Methylhistidine

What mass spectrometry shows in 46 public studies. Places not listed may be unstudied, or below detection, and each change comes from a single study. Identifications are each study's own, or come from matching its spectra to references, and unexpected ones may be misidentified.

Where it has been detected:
• blood plasma (Homo sapiens); 5 studies
• CD8+ T cells (Mus musculus); 3 studies
• blood serum (Canis lupus familiaris); 2 studies
• blood serum (Homo sapiens); 2 studies
• breast milk (Homo sapiens); 2 studies
• blood plasma (Mus musculus); 2 studies
• blood serum (Mus musculus); 2 studies
• whole animal (Aphaenogaster picea); 1 study
• cultured cells (Bacillus subtilis); 1 study
• uterine fluid (Bos taurus); 1 study
• cultured cells (Candida albicans); 1 study
• pancreas (Homo sapiens); 1 study
• AML cell lines (Homo sapiens); 1 study
• liver (Homo sapiens); 1 study
• prostate (Homo sapiens); 1 study
• HT-29 cells (Homo sapiens); 1 study
• urine (Homo sapiens); 1 study
• CAR T cells (Homo sapiens); 1 study
• HK-2 cells (Homo sapiens); 1 study
• 786-O cells (Homo sapiens); 1 study
• 786-M1A cells (Homo sapiens); 1 study
• 786-M2A cells (Homo sapiens); 1 study
• left ventricle (Homo sapiens); 1 study
• MIA PaCa-2 cells (Homo sapiens); 1 study
• clear cell renal cell carcinoma (Homo sapiens); 1 study
• kidney (Homo sapiens); 1 study
• bone marrow (Mus musculus); 1 study
• hematopoietic stem and progenitor cells (Mus musculus); 1 study
• mesenchymal stem cells (Mus musculus); 1 study
• quadriceps muscle (Mus musculus); 1 study
• Pfa1 cells (Mus musculus); 1 study
• extensor digitorum longus muscle (Mus musculus); 1 study
• soleus muscle (Mus musculus); 1 study
• small cell lung cancer cells (Mus musculus); 1 study
• hippocampus (Rattus norvegicus); 1 study
• brain (Rattus norvegicus); 1 study
• liver (Rattus norvegicus); 1 study
• blood plasma (Rattus norvegicus); 1 study
• flag leaf (Triticum aestivum); 1 study
• endosperm (Zea mays); 1 study
• kernel (Zea mays); 1 study

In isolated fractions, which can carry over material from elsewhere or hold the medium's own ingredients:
• breast milk, fat fraction (Homo sapiens); 1 study
• breast milk, skim fraction (Homo sapiens); 1 study
• cardiac fibroblasts, culture medium (Homo sapiens); 1 study
• mesenchymal stem cells, cytosol (Mus musculus); 1 study
• mesenchymal stem cells, mitochondria (Mus musculus); 1 study
• culture medium (Mus musculus); 1 study

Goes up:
• activated splenic CD8+ T cells from mice, cultured 24 h with anti-CD3, anti-CD28 and IL-2 | Pgd knockout vs Pgd flox/flox control | 1.6× (n=3)
• flag leaves of stay-green bread wheat genotype | high temperature vs control temperature, 10 days | 1.6× (n=6)
• culture medium of Pfa1 mouse embryonic fibroblast cells | tamoxifen-induced GPX4 knockout (72 h) vs untreated | 7.5× (n=5)

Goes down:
• Bacillus subtilis CU1065 cells grown in LB | 0.15 mM MnCl2 vs untreated | 1.6× (n=3)
• bone marrow mesenchymal stem cells from mouse, commercially obtained, cultured | hypoxia vs normoxia | 2× (n=4)